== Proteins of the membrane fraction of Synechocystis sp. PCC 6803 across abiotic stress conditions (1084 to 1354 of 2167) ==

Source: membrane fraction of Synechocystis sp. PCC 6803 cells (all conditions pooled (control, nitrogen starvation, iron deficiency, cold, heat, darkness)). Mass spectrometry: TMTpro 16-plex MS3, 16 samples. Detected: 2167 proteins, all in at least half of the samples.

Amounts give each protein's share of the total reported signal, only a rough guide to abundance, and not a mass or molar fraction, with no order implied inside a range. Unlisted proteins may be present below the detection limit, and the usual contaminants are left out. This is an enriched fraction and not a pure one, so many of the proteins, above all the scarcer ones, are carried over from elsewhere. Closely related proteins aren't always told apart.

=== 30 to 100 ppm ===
gene or accession	description
argD	Acetylornithine aminotransferase
argF	Ornithine carbamoyltransferase
argH	Argininosuccinate lyase
aroA	3-phosphoshikimate 1-carboxyvinyltransferase
aroK	Shikimate kinase
bioB	Biotin synthase
carA	Carbamoyl phosphate synthase small chain
ccmO	Carboxysome assembly protein CcmO
cikA	Circadian input-output histidine kinase CikA
clpP3	Probable ATP-dependent Clp protease proteolytic subunit 3
cmpB	Bicarbonate transport system permease protein CmpB
cobQ	Cobyric acid synthase
cofG	7,8-didemethyl-8-hydroxy-5-deazariboflavin synthase
cpcT	Chromophore lyase CpcT/CpeT
ctpA	Carboxyl-terminal-processing protease
cysS	Cysteine--tRNA ligase
dapB	4-hydroxy-tetrahydrodipicolinate reductase
ddl	D-alanine--D-alanine ligase
drgA	Protein DrgA
dtd3	D-aminoacyl-tRNA deacylase
fbp	Fructose-1,6-bisphosphatase class 1
fur	Ferric uptake regulation protein
gabD	Probable succinate-semialdehyde dehydrogenase [NADP(+)]
gcvP	Glycine dehydrogenase (decarboxylating)
gcvT	Aminomethyltransferase
ggpS	Glucosylglycerol-phosphate synthase
glk	Glucokinase
glsA	Glutaminase
gltX	Glutamate--tRNA ligase
gpsA	Glycerol-3-phosphate dehydrogenase [NAD(P)+]
hisZ	ATP phosphoribosyltransferase regulatory subunit
hliC	High light-inducible protein HliC
hom	Homoserine dehydrogenase
htrA	Putative serine protease HtrA
hypB	Hydrogenase maturation factor HypB
ilvE	Probable branched-chain-amino-acid aminotransferase
ispE	4-diphosphocytidyl-2-C-methyl-D-erythritol kinase
ispG	4-hydroxy-3-methylbut-2-en-1-yl diphosphate synthase (ferredoxin)
lepB1	Probable signal peptidase I-1
menG	2-phytyl-1,4-naphtoquinone methyltransferase
metK	S-adenosylmethionine synthase
mnmA	tRNA-specific 2-thiouridylase MnmA
moeA	Molybdopterin molybdenumtransferase
msrA1	Peptide methionine sulfoxide reductase MsrA 1
murE	UDP-N-acetylmuramoyl-L-alanyl-D-glutamate--2,6-diaminopimelate ligase
nnr	Bifunctional NAD(P)H-hydrate repair enzyme Nnr
panB	3-methyl-2-oxobutanoate hydroxymethyltransferase
pbsA1	Heme oxygenase 1
prmC	Release factor glutamine methyltransferase
prs	Ribose-phosphate pyrophosphokinase
pstB2	Phosphate import ATP-binding protein PstB 2
pta	Phosphate acetyltransferase
purB	Adenylosuccinate lyase
purD	Phosphoribosylamine--glycine ligase
pyrC'	Probable dihydroorotase-like protein
pyrG	CTP synthase
queA	S-adenosylmethionine:tRNA ribosyltransferase-isomerase
rbpA	Putative RNA-binding protein RbpA
recG	ATP-dependent DNA helicase RecG
ribF	Bifunctional riboflavin kinase/FMN adenylyltransferase
rimO	Ribosomal protein uS12 methylthiotransferase RimO
rlmN	Probable dual-specificity RNA methyltransferase RlmN
rnhA	Ribonuclease HI
rpsF	Small ribosomal subunit protein bS6
rre1	Response regulator Rre1
rsmB	Probable ribosomal RNA small subunit methyltransferase B
rsmH	Ribosomal RNA small subunit methyltransferase H
secE	Protein translocase subunit SecE
sepF	Cell division protein SepF
sll0006	putative aminotransferase
sll0007	Sll0007 protein
sll0027	NADH dehydrogenase subunit 4 (involved in constitutive, low affinity CO2 uptake)
sll0064	periplasmic protein, putative polar amino acid transport system substrate-binding protein
sll0085	unknown protein
sll0100	Probable hydrolase sll0100
sll0141	Sll0141 protein
sll0146	Integral membrane protein of the ABC-type, Nat permease for neutral amino acids
sll0154	Putative gluconeogenesis factor
sll0192	Sll0192 protein
sll0222	putative purple acid phosphatase
sll0243	unknown protein
sll0263	unknown protein
sll0274	Sll0274 protein
sll0283	Sll0283 protein
sll0335	Uncharacterized protein sll0335
sll0361	Sll0361 protein
sll0410	Putative esterase sll0410
sll0415	Uncharacterized ABC transporter ATP-binding protein sll0415
sll0422	Isoaspartyl peptidase/L-asparaginase
sll0450	cytochrome b subunit of nitric oxide reductase
sll0507	probable cation transporter
sll0509	similar to 5,5-P-1,P-4-tetraphosphate phosphorylase II
sll0537	Putative ammonium transporter sll0537
sll0585	Sll0585 protein
sll0596	Sll0596 protein
sll0646	guanylyl cyclase
sll0712	cysteine synthase
sll0744	Sll0744 protein
sll0779	unknown protein
sll0830	Elongation factor G-like protein
sll0862	Sll0862 protein
sll0985	unknown protein
sll0994	Sll0994 protein
sll0997	Probable thylakoid lumen protein sll0997
sll1003	two-component sensor histidine kinase
sll1017	Putative ammonium transporter sll1017
sll1049	Sll1049 protein
sll1087	similar to sodium/glucose cotransporter
sll1123	Sll1123 protein
sll1129	2-hydroxy-6-oxohepta-2,4-dienoate hydrolase
sll1159	probable bacterioferritin comigratory protein
sll1188	Sll1188 protein
sll1223	diaphorase subunit of the bidirectional hydrogenase
sll1228	two-component hybrid sensor and regulator
sll1247	Uncharacterized protein sll1247
sll1252	Sll1252 protein
sll1254	UPF0053 protein sll1254
sll1268	unknown protein
sll1291	two-component response regulator PatA subfamily
sll1297	probable dioxygenase, Rieske iron-sulfur component
sll1298	Putative carboxymethylenebutenolidase
sll1305	probable hydrolase
sll1349	phosphoglycolate phosphatase
sll1350	Sll1350 protein
sll1359	unknown protein
sll1360	DNA polymerase III subunit gamma/tau
sll1369	putative peptidase
sll1377	Beta-monoglucosyldiacylglycerol synthase
sll1380	periplasmic protein, function unknown
sll1462	putative hydrogenase expression/formation protein HypE
sll1482	ABC transporter permease protein
sll1527	unknown protein
sll1557	succinyl-CoA synthetase alpha chain
sll1568	fibrillin
sll1571	Sll1571 protein
sll1624	two-component response regulator
sll1641	glutamate decarboxylase
sll1656	Sll1656 protein
sll1664	probable glycosyl transferase
sll1680	peptide-methionine (R)-S-oxide reductase
sll1696	Sll1696 protein
sll1704	probable short chain dehydrogenase
sll1752	Sll1752 protein
sll1766	Uncharacterized protein sll1766
sll1783	Uncharacterized protein sll1783
sll1831	glycolate oxidase subunit, (Fe-S)protein
sll1862	unknown protein
sll1870	ATP-binding protein of ABC transporter
sll1879	Ycf55-like protein
sll1884	Sll1884 protein
sll1911	Sll1911 protein
sll1915	Sll1915 protein
sll1940	Sll1940 protein
sll1967	Uncharacterized RNA methyltransferase sll1967
sll2003	Sll2003 protein
sll2009	processing protease
sll5034	Sll5034 protein
sll5066	probable plasmid partitioning protein, ParA family
sll6060	probable acetyltransferase
sll7066	unknown protein
sll8001	Sll8001 protein
slr0055	anthranilate synthase component II
slr0093	DnAJ-like protein slr0093
slr0104	Uncharacterized protein slr0104
slr0111	unknown protein
slr0147	Slr0147 protein
slr0172	hypothetical protein
slr0210	two-component sensor histidine kinase
slr0222	two-component hybrid sensor and regulator
slr0236	similar to glutathione S-transferase
slr0329	glucokinase
slr0334	unknown protein
slr0359	Slr0359 protein
slr0362	Slr0362 protein
slr0408	unknown protein
slr0440	Slr0440 protein
slr0455	Slr0455 protein
slr0502	cobalamin synthesis protein cobW homolog
slr0518	similar to alpha-L-arabinofuranosidase B
slr0537	Uncharacterized sugar kinase slr0537
slr0588	Slr0588 protein
slr0593	cAMP binding membrane protein
slr0615	ATP-binding protein of ABC transporter
slr0624	UDP-N-acetylglucosamine 2-epimerase
slr0646	probable D-alanyl-D-alanine carboxypeptidase
slr0659	oligopeptidase A
slr0719	unknown protein
slr0723	Slr0723 protein
slr0739	geranylgeranyl pyrophosphate synthase
slr0740	Slr0740 protein
slr0804	probable D-alanyl-D-alanine carboxypeptidase
slr0842	Slr0842 protein
slr0851	type 2 NADH dehydrogenase
slr0863	Metalloprotease slr0863
slr0865	Slr0865 protein
slr0889	Uncharacterized protein slr0889
slr0912	unknown protein
slr0918	Methionine aminopeptidase A
slr0930	Slr0930 protein
slr0941	Slr0941 protein
slr0990	Slr0990 protein
slr1020	sulfolipid biosynthesis protein SqdB
slr1039	Slr1039 protein
slr1097	Slr1097 protein
slr1100	Slr1100 protein
slr1125	probable glucosyl transferase
slr1139	Thioredoxin-like protein slr1139
slr1140	DegT/DnrJ/EryC1/StrS family protein
slr1160	periplasmic protein, function unknown
slr1169	unknown protein
slr1189	unknown protein
slr1194	Slr1194 protein
slr1230	Universal stress protein Slr1230
slr1236	Slr1236 protein
slr1266	Slr1266 protein
slr1298	Uncharacterized protein slr1298
slr1302	protein involved in constitutive low affinity CO2 uptake
slr1322	Metalloprotease slr1322
slr1410	Uncharacterized WD repeat-containing protein slr1410
slr1415	Slr1415 protein
slr1419	Uncharacterized SufE-like protein slr1419
slr1431	Slr1431 protein
slr1529	nitrogen assimilation regulatory protein
slr1572	Slr1572 protein
slr1575	probable potassium efflux system
slr1608	Uncharacterized protein slr1608
slr1613	Slr1613 protein
slr1653	N-acyl-L-amino acid amidohydrolase
slr1699	Slr1699 protein
slr1760	two-component response regulator
slr1776	high affinity sulfate transporter
slr1784	biliverdin reductase
slr1819	Uncharacterized protein slr1819
slr1847	Nucleoid-associated protein slr1847
slr1849	probable mercuric reductase
slr1861	probable sigma regulatory factor
slr1865	unknown protein
slr1875	Uncharacterized protein slr1875
slr1888	4-hydroxybutyrate coenzyme A transferase.
slr1916	probable esterase
slr1919	Uncharacterized protein slr1919
slr1927	Slr1927 protein
slr1939	unknown protein
slr1951	Slr1951 protein
slr1991	adenylate cyclase
slr2004	periplasmic protein, function unknown
slr2011	Slr2011 protein
slr2016	type 4 pilin-like protein, essential for motility
slr2019	ATP-binding protein of ABC transporter
slr2030	Slr2030 protein
slr2060	Slr2060 protein
slr2074	similar to mannose-1-phosphate guanylyltransferase
slr2082	cytochrome c oxidase subunit I
slr2099	two-component hybrid sensor and regulator
slr2100	two-component response regulator
slr5078	similar to potassium channel protein
slr7011	unknown protein
slr7024	Slr7024 protein
slr7059	Slr7059 protein
slr8016	plasmid partitioning protein, ParB
smf	Protein Smf
speA2	Biosynthetic arginine decarboxylase 2
sppA	Protease 4
ssl0787	unknown protein
ssl3044	probable ferredoxin
ssr2406	unknown protein
thiC	Phosphomethylpyrimidine synthase
thrB	Homoserine kinase
valS	Valine--tRNA ligase
vipp1	Membrane-associated protein Vipp1
ycf3	Photosystem I assembly protein Ycf3